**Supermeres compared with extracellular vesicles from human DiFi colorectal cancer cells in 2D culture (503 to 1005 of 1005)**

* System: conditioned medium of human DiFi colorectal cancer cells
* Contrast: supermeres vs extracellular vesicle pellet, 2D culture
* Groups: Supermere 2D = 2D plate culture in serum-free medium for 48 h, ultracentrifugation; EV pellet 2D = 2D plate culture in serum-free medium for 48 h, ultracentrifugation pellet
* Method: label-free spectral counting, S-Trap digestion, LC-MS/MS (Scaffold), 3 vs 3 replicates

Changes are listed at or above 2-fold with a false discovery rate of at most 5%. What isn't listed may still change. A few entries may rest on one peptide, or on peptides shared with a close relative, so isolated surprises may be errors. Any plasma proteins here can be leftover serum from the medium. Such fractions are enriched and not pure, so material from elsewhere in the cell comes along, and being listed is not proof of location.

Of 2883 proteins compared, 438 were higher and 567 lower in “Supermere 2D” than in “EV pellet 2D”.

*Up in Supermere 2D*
NUDC: 5.6x, 3/3 agree; PYGL: 5.6x, 3/3 agree; LDLR: 5.4x, 3/3 agree; CKAP5: 5.4x, 3/3 agree; NAGLU: 5.4x, 3/3 agree; LDHA: 5.3x, 3/3 agree; PDIA6: 5.3x, 3/3 agree; TPM1: 5.1x, 3/3 agree; HNRNPC: 5.1x, 3/3 agree; ACTN4: 5.1x, 3/3 agree; NCR3LG1: 5.1x, 3/3 agree; SPTAN1: 5.1x, 3/3 agree; NT5C2: 5x, 3/3 agree.
PARP1: 5x, 3/3 agree; GDI2: 4.9x, 3/3 agree; QSOX1: 4.9x, 3/3 agree; COCH: 4.8x, 3/3 agree; PEBP1: 4.7x, 3/3 agree; CDC37: 4.7x, 3/3 agree; PTPRF: 4.7x, 3/3 agree; DAG1: 4.7x, 3/3 agree; SF3A1: 4.7x, 3/3 agree; ILF2: 4.6x, 3/3 agree; SERPINB5: 4.6x, 3/3 agree; YWHAE: 4.6x, 3/3 agree; ALDOA: 4.5x, 3/3 agree.
LCP1: 4.5x, 3/3 agree; HEXB: 4.5x, 3/3 agree; PABPC1: 4.4x, 3/3 agree; ST13: 4.4x, 3/3 agree; KRT19: 4.3x, 3/3 agree; HNRNPA1: 4.3x, 3/3 agree; HSPA5: 4.3x, 3/3 agree; EIF4G1: 4.2x, 3/3 agree; PGD: 4.2x, 3/3 agree; APEX1: 4.1x, 3/3 agree; TPM3: 4.1x, 3/3 agree; SEMA3A: 4x, 3/3 agree; TSN: 4x, 3/3 agree.
CTSC: 4x, 3/3 agree; LIPA: 3.9x, 3/3 agree; CTNNA1: 3.9x, 3/3 agree; ENO1: 3.9x, 3/3 agree; JAG1: 3.9x, 3/3 agree; RPIA: 3.8x, 3/3 agree; MAGOH: 3.8x, 3/3 agree; EXOSC7: 3.8x, 3/3 agree; CTSA: 3.8x, 3/3 agree; CAPZB: 3.8x, 3/3 agree; FUCA2: 3.8x, 3/3 agree; PREP: 3.8x, 3/3 agree; FKBP4: 3.7x, 3/3 agree.
XRN2: 3.7x, 3/3 agree; GSTO1: 3.7x, 3/3 agree; MDK: 3.7x, 3/3 agree; AP1G1: 3.7x, 3/3 agree; NACA: 3.6x, 3/3 agree; QPCT: 3.6x, 3/3 agree; AP1M2: 3.6x, 3/3 agree; PRCP: 3.6x, 3/3 agree; IPO9: 3.5x, 3/3 agree; PSME2: 3.5x, 3/3 agree; SPTBN1: 3.5x, 3/3 agree; TPI1: 3.5x, 3/3 agree; RPRD1B: 3.4x, 3/3 agree.
QSOX2: 3.4x, 3/3 agree; GSTP1: 3.4x, 3/3 agree; ETF1: 3.4x, 3/3 agree; YWHAZ: 3.3x, 3/3 agree; UBE2L3: 3.3x, 3/3 agree; FLNB: 3.2x, 3/3 agree; PRSS22: 3.2x, 3/3 agree; CACYBP: 3.1x, 3/3 agree; STIP1: 3.1x, 3/3 agree; PRDX4: 3.1x, 3/3 agree; SPINT1: 3.1x, 3/3 agree; FABP5: 3x, 3/3 agree; SF3B4: 3x, 3/3 agree.
ERP44: 3x, 3/3 agree; HNRNPAB: 3x, 3/3 agree; TALDO1: 3x, 3/3 agree; B4GALT1: 3x, 3/3 agree; WARS1: 3x, 3/3 agree; IDE: 3x, 3/3 agree; VPS26A: 2.9x, 3/3 agree; ACAT2: 2.9x, 3/3 agree; PAFAH1B3: 2.9x, 3/3 agree; VBP1: 2.8x, 3/3 agree; NAP1L4: 2.8x, 3/3 agree; OLA1: 2.8x, 3/3 agree; PPP5C: 2.8x, 3/3 agree.
SEC23A: 2.8x, 3/3 agree; TBL1XR1: 2.8x, 3/3 agree; MTAP: 2.7x, 3/3 agree; IDH1: 2.7x, 3/3 agree; IQGAP1: 2.7x, 3/3 agree; CORO1C: 2.7x, 3/3 agree; HSPD1: 2.7x, 3/3 agree; MACF1: 2.7x, 3/3 agree; EIF2A: 2.7x, 3/3 agree; SSB: 2.7x, 3/3 agree; CAPNS1: 2.7x, 3/3 agree; USO1: 2.7x, 3/3 agree; KARS1: 2.7x, 3/3 agree.
GAA: 2.7x, 3/3 agree; PLEC: 2.7x, 3/3 agree; EIF5B: 2.7x, 3/3 agree; CAPZA1: 2.6x, 3/3 agree; FLNA: 2.6x, 3/3 agree; PCSK9: 2.6x, 3/3 agree; TGFBI: 2.6x, 3/3 agree; PLOD3: 2.6x, 3/3 agree; SFN: 2.6x, 3/3 agree; SYNCRIP: 2.6x, 3/3 agree; PRDX1: 2.6x, 3/3 agree; PTPN11: 2.5x, 3/3 agree; YWHAB: 2.5x, 3/3 agree.
GALNT2: 2.5x, 3/3 agree; DSG2: 2.5x, 3/3 agree; NAE1: 2.5x, 3/3 agree; PTPRK: 2.5x, 3/3 agree; MET: 2.4x, 3/3 agree; HSPA4: 2.4x, 3/3 agree; GLG1: 2.3x, 3/3 agree; KPNA4: 2.3x, 3/3 agree; PA2G4: 2.3x, 3/3 agree; HNRNPR: 2.3x, 3/3 agree; YWHAG: 2.3x, 3/3 agree; FABP1: 2.3x, 3/3 agree; PGK1: 2.2x, 3/3 agree.
ACY1: 2.2x, 3/3 agree; DDB1: 2.2x, 3/3 agree; SEC24C: 2.2x, 3/3 agree; SEC23B: 2.2x, 3/3 agree; PTBP1: 2.2x, 3/3 agree; COPE: 2.2x, 3/3 agree; STC2: 2.2x, 3/3 agree; CKMT1A: 2.1x, 3/3 agree; HSP90AA1: 2x, 3/3 agree; HSPA8: 2x, 3/3 agree; USP14: 2x, 3/3 agree.

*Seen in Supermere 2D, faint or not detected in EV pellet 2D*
SORT1: 3/3 replicates; GPHN: 3/3 replicates; PFDN6: 3/3 replicates; HSPA13: 3/3 replicates; SEMA6A: 3/3 replicates; PTMA: 3/3 replicates; SERPINF1: 3/3 replicates; PODXL2: 3/3 replicates; TIPRL: 3/3 replicates; KHK: 3/3 replicates; BTF3: 3/3 replicates; SCYL2: 3/3 replicates; UCHL3: 3/3 replicates.
HMBS: 3/3 replicates; CPPED1: 3/3 replicates; PLA2G15: 3/3 replicates; SMPD1: 3/3 replicates; PCBD1: 3/3 replicates; ART3: 3/3 replicates; STAU1: 3/3 replicates; MAN2B1: 3/3 replicates; L1RE1: 3/3 replicates; LRRC59: 3/3 replicates; HEBP1: 3/3 replicates; SUPT6H: 3/3 replicates; FAM20B: 3/3 replicates.
BCAT2: 3/3 replicates; AGR2: 3/3 replicates; SEMA4C: 3/3 replicates; NASP: 3/3 replicates; PGLS: 3/3 replicates; THUMPD1: 3/3 replicates; BLMH: 3/3 replicates; FKBP10: 3/3 replicates; CADM4: 3/3 replicates; SMYD5: 3/3 replicates; REXO2: 3/3 replicates; SLPI: 3/3 replicates; ADPRS: 3/3 replicates.
FUBP1: 3/3 replicates; BTD: 3/3 replicates; LCN2: 3/3 replicates; HIBCH: 3/3 replicates; RAP1GDS1: 3/3 replicates; GALNT18: 3/3 replicates; RARRES1: 3/3 replicates; TGFBR3: 3/3 replicates.

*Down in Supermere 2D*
AIMP2: 5.9x, 3/3 agree; RPL11: 5.8x, 3/3 agree; PSMA7: 5.8x, 3/3 agree; CTPS1: 5.8x, 3/3 agree; UXS1: 5.7x, 3/3 agree; PAPSS2: 5.7x, 3/3 agree; CPNE1: 5.6x, 3/3 agree; RPS17: 5.5x, 3/3 agree; GMDS: 5.4x, 3/3 agree; STRN: 5.3x, 3/3 agree; DDX3X: 5.3x, 3/3 agree; RPS3: 5.3x, 3/3 agree; EPHA2: 5.3x, 3/3 agree; MTHFD1: 5.2x, 3/3 agree; BMP4: 5.2x, 3/3 agree; FLII: 5.2x, 3/3 agree; TSKU: 5.1x, 3/3 agree; RPS15A: 4.9x, 3/3 agree; SEC16A: 4.9x, 3/3 agree; NUP133: 4.9x, 3/3 agree; RAB14: 4.9x, 3/3 agree; PPP2R2A: 4.8x, 3/3 agree; ADAM10: 4.8x, 3/3 agree; PSMC3: 4.7x, 3/3 agree.
VARS1: 4.7x, 3/3 agree; WDR82: 4.7x, 3/3 agree; NOTCH1: 4.6x, 3/3 agree; RPSA: 4.6x, 3/3 agree; DHX36: 4.5x, 3/3 agree; SYNE2: 4.5x, 3/3 agree; EIF4A3: 4.5x, 3/3 agree; SRC: 4.5x, 3/3 agree; DYNC1LI1: 4.5x, 3/3 agree; CTPS2: 4.4x, 3/3 agree; DARS1: 4.4x, 3/3 agree; RPS13: 4.4x, 3/3 agree; PSMB6: 4.3x, 3/3 agree; IDH2: 4.3x, 3/3 agree; TJP2: 4.3x, 3/3 agree; ABRAXAS2: 4.2x, 3/3 agree; RPS23: 4.2x, 3/3 agree; ACTC1: 4.2x, 3/3 agree; CTBP2: 4.1x, 3/3 agree; ARF3: 4.1x, 3/3 agree; RPL17: 4x, 3/3 agree; PPP4C: 3.9x, 3/3 agree; RPS27: 3.9x, 3/3 agree; HDAC1: 3.9x, 3/3 agree.
WDR77: 3.9x, 3/3 agree; RPS5: 3.8x, 3/3 agree; COPG2: 3.8x, 3/3 agree; RACK1: 3.8x, 3/3 agree; DDX5: 3.8x, 3/3 agree; RAB6A: 3.8x, 3/3 agree; H4C1: 3.8x, 3/3 agree; MACROH2A1: 3.8x, 3/3 agree; RAB2A: 3.7x, 3/3 agree; STRAP: 3.7x, 3/3 agree; OLFM4: 3.7x, 3/3 agree; LSR: 3.7x, 3/3 agree; GOLPH3: 3.7x, 3/3 agree; TOP1: 3.6x, 3/3 agree; CMAS: 3.6x, 3/3 agree; FASN: 3.6x, 3/3 agree; DNAJA2: 3.5x, 3/3 agree; DKC1: 3.5x, 3/3 agree; PCYT2: 3.5x, 3/3 agree; RHOA: 3.5x, 3/3 agree; RPL6: 3.5x, 3/3 agree; NQO1: 3.5x, 3/3 agree; NMT1: 3.5x, 3/3 agree; F11R: 3.5x, 3/3 agree.
IMPDH2: 3.4x, 3/3 agree; COPA: 3.4x, 3/3 agree; CPSF2: 3.4x, 3/3 agree; TUBB4A: 3.4x, 3/3 agree; ECPAS: 3.3x, 3/3 agree; EIF4A1: 3.3x, 3/3 agree; IARS1: 3.3x, 3/3 agree; ASS1: 3.3x, 3/3 agree; CNOT1: 3.3x, 3/3 agree; TINAGL1: 3.3x, 3/3 agree; RRM1: 3.2x, 3/3 agree; RTCB: 3.2x, 3/3 agree; TUBB4B: 3.2x, 3/3 agree; ADK: 3.2x, 3/3 agree; TUBB: 3.2x, 3/3 agree; GALE: 3.2x, 3/3 agree; CD44: 3.2x, 3/3 agree; H3-3A: 3.1x, 3/3 agree; PSMD5: 3.1x, 3/3 agree; ALDH2: 3.1x, 3/3 agree; EIF3D: 3.1x, 3/3 agree; MAPK3: 3.1x, 3/3 agree; DNAJA1: 3x, 3/3 agree; PDCD6IP: 3x, 3/3 agree.
COPG1: 3x, 3/3 agree; DDX17: 3x, 3/3 agree; PSMD2: 2.9x, 3/3 agree; CLTC: 2.9x, 3/3 agree; ADAM9: 2.9x, 3/3 agree; PCID2: 2.9x, 3/3 agree; GMPS: 2.9x, 3/3 agree; EIF3A: 2.9x, 3/3 agree; EPRS1: 2.9x, 3/3 agree; BUB3: 2.8x, 3/3 agree; RAB7A: 2.8x, 3/3 agree; EIF3E: 2.8x, 3/3 agree; HDAC2: 2.8x, 3/3 agree; CDC42: 2.8x, 3/3 agree; COPB1: 2.7x, 3/3 agree; DHX15: 2.7x, 3/3 agree; GFPT1: 2.7x, 3/3 agree; MEMO1: 2.7x, 3/3 agree; RPS14: 2.7x, 3/3 agree; EIF3C: 2.7x, 3/3 agree; RAB1A: 2.7x, 3/3 agree; GART: 2.6x, 3/3 agree; SLC3A2: 2.6x, 3/3 agree; MYH14: 2.6x, 3/3 agree.
IPO4: 2.6x, 3/3 agree; ACTR1A: 2.6x, 3/3 agree; AP2M1: 2.5x, 3/3 agree; EIF3I: 2.5x, 3/3 agree; NCBP1: 2.5x, 3/3 agree; TUBA4A: 2.5x, 3/3 agree; NANS: 2.5x, 3/3 agree; RPS7: 2.5x, 3/3 agree; RAC1: 2.4x, 3/3 agree; TNPO1: 2.4x, 3/3 agree; PRMT1: 2.4x, 3/3 agree; SHMT2: 2.4x, 3/3 agree; AP2A1: 2.4x, 3/3 agree; BROX: 2.4x, 3/3 agree; CUL4A: 2.3x, 3/3 agree; TUBA1B: 2.3x, 3/3 agree; TUBA1A: 2.3x, 3/3 agree; PPP1CA: 2.2x, 3/3 agree; H2BC21: 2.2x, 3/3 agree; NONO: 2.2x, 3/3 agree; GAPDH: 2.2x, 3/3 agree; TUBA1C: 2.2x, 3/3 agree; H2BC4: 2.2x, 3/3 agree; CTNNB1: 2.1x, 3/3 agree.
LANCL2: 2.1x, 3/3 agree; RAN: 2.1x, 3/3 agree; EIF3L: 2.1x, 3/3 agree; JUP: 2.1x, 3/3 agree.

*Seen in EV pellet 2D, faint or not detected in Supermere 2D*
CEMIP2: 3/3 replicates; ACACA: 3/3 replicates; ALDH18A1: 3/3 replicates; ZDHHC20: 3/3 replicates; MFGE8: 3/3 replicates; NOP2: 3/3 replicates; GMPPA: 3/3 replicates; ACOT11: 3/3 replicates; RSL1D1: 3/3 replicates; RALA: 3/3 replicates; CD82: 3/3 replicates; AP3B1: 3/3 replicates; POLR1A: 3/3 replicates; NUP98: 3/3 replicates.
MPST: 3/3 replicates; GNAI2: 3/3 replicates; NRAS: 3/3 replicates; ARF6: 3/3 replicates; RALB: 3/3 replicates; FARP2: 3/3 replicates; POLD1: 3/3 replicates; ABCF1: 3/3 replicates; THOC6: 3/3 replicates; CSNK2A1: 3/3 replicates; TSPAN15: 3/3 replicates; SMPDL3B: 3/3 replicates; USP24: 3/3 replicates; DNAJC13: 3/3 replicates.
CAPN7: 3/3 replicates; FYN: 3/3 replicates; GNAS: 3/3 replicates; SLC7A1: 3/3 replicates; POLR2B: 3/3 replicates; RPS6KA1: 3/3 replicates; LLGL2: 3/3 replicates; RPL8: 3/3 replicates; KNTC1: 3/3 replicates; TNK2: 3/3 replicates; TRMT61A: 3/3 replicates; DCK: 3/3 replicates; RAB8A: 3/3 replicates; SNTB1: 3/3 replicates.
RAD50: 3/3 replicates; TM9SF3: 3/3 replicates; MMS19: 3/3 replicates; POLR1C: 3/3 replicates; RPL14: 3/3 replicates; M6PR: 3/3 replicates; ITCH: 3/3 replicates; RHOG: 3/3 replicates; GSK3B: 3/3 replicates; FAM234A: 3/3 replicates; RPL18: 3/3 replicates; KRAS: 3/3 replicates; TUBGCP2: 3/3 replicates; WDR33: 3/3 replicates.
FGL2: 3/3 replicates; FARP1: 3/3 replicates; TNIK: 3/3 replicates; TOR3A: 3/3 replicates; TUBGCP3: 3/3 replicates; ATP1B3: 3/3 replicates; ELP1: 3/3 replicates; RPL13: 3/3 replicates; UTP4: 3/3 replicates; NEDD4L: 3/3 replicates; SUPT5H: 3/3 replicates; LSS: 3/3 replicates; NSUN2: 3/3 replicates; MMP11: 3/3 replicates.
RRAS: 3/3 replicates; RPL27: 3/3 replicates; PRPSAP1: 3/3 replicates; WDFY1: 3/3 replicates; SYPL1: 3/3 replicates; ATP5F1A: 3/3 replicates; DTX2: 3/3 replicates; TOLLIP: 3/3 replicates; ANKH: 3/3 replicates; CLDN4: 3/3 replicates; CD63: 3/3 replicates; SMARCD2: 3/3 replicates; CRYBG1: 3/3 replicates; PLPP2: 3/3 replicates.
SCARB1: 3/3 replicates; SLC38A2: 3/3 replicates; PLCG1: 3/3 replicates; RPS25: 3/3 replicates; MVB12A: 3/3 replicates; GIPC1: 3/3 replicates; DIP2A: 3/3 replicates; CD276: 3/3 replicates; NSF: 3/3 replicates; USP10: 3/3 replicates; DOCK7: 3/3 replicates; RPL23: 3/3 replicates; ATR: 3/3 replicates; ARL8B: 3/3 replicates.
TOP2A: 3/3 replicates; PSMB8: 3/3 replicates; EPB41L4B: 3/3 replicates; RPL13A: 3/3 replicates; FAM120A: 3/3 replicates; CD59: 3/3 replicates; SLC26A6: 3/3 replicates; GNA11: 3/3 replicates; UMPS: 3/3 replicates; CDK2: 3/3 replicates; HS3ST1: 3/3 replicates; POLR1B: 3/3 replicates; FCSK: 3/3 replicates; CHMP2A: 3/3 replicates.
GPX1: 3/3 replicates; PLEK2: 3/3 replicates; RPL27A: 3/3 replicates; MPZL1: 3/3 replicates; SCRIB: 3/3 replicates; NAA16: 3/3 replicates; ZZEF1: 3/3 replicates; THOC7: 3/3 replicates; HEATR1: 3/3 replicates; VPS36: 3/3 replicates; SMC2: 3/3 replicates; GRB7: 3/3 replicates; SLC38A5: 3/3 replicates; TM9SF4: 3/3 replicates.
SCARB2: 3/3 replicates; TMPRSS4: 3/3 replicates; CAMK2D: 3/3 replicates; CXADR: 3/3 replicates; MITD1: 3/3 replicates; THOC1: 3/3 replicates; DDX19B: 3/3 replicates; RAB13: 3/3 replicates; SULT2B1: 3/3 replicates; ACADVL: 3/3 replicates; MED23: 3/3 replicates; CIB1: 3/3 replicates; EPS8L3: 3/3 replicates; CHMP5: 3/3 replicates.
RHOB: 3/3 replicates; PLSCR1: 3/3 replicates; SLC6A6: 3/3 replicates; SLC7A5: 3/3 replicates; ATP2B4: 3/3 replicates; RPL36: 3/3 replicates; RPL32: 3/3 replicates; EXOC4: 3/3 replicates; ATL3: 3/3 replicates; TMED2: 3/3 replicates; PCK2: 3/3 replicates; DNASE1L1: 3/3 replicates; VPS51: 3/3 replicates; COLGALT1: 3/3 replicates.
RAB5A: 3/3 replicates; ANXA7: 3/3 replicates; RASA1: 3/3 replicates; GOLIM4: 3/3 replicates; FUT4: 3/3 replicates; STXBP3: 3/3 replicates; CDC27: 3/3 replicates; POLR2C: 3/3 replicates; PLXNA2: 3/3 replicates; SYNGR2: 3/3 replicates; LRRC1: 3/3 replicates; NUP188: 3/3 replicates; HMGCS2: 3/3 replicates.